Caenorhabditis elegans Programmed cell death protein 10 homolog (ccm-3)

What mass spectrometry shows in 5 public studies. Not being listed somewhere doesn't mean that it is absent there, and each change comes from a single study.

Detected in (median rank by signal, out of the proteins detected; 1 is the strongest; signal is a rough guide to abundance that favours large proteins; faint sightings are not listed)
- whole organism — rank 2900 of 5300 (1 study)
- young adult — rank 3000 of 5400 (1 study)
- whole animal — rank 3600 of 5500 (2 studies, 3200 to 4100)

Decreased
- added Hsp17 vs no added chaperone, in soluble fraction of lysate from non-synchronized hsp-17 deletion Caenorhabditis elegans heated at 37 °C: 1.5-fold (n=4)